== Helicobacter pylori Cysteine desulfurase IscS (iscS) ==

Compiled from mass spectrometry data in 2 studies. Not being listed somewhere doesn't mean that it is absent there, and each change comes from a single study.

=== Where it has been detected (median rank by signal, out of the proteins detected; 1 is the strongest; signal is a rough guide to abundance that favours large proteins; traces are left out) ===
- cultured cells; #120 of 1100 (2 studies, 64 to 180)

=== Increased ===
- shaving supernatant of live Helicobacter pylori strain J99 cells | trypsin shaving vs no trypsin, 10 min, unfixed cells | 1.9× (n=4)
- shaving supernatant of live Helicobacter pylori strain J99 cells | trypsin shaving vs no trypsin, 20 min, unfixed cells | 2.3× (n=4)
- shaving supernatant of live Helicobacter pylori strain J99 cells | trypsin shaving vs no trypsin, 30 min, unfixed cells | 2.4× (n=4)
- shaving supernatant of live Helicobacter pylori strain J99 cells | trypsin shaving vs no trypsin, 30 min, PFA-fixed cells | 1.9× (n=4)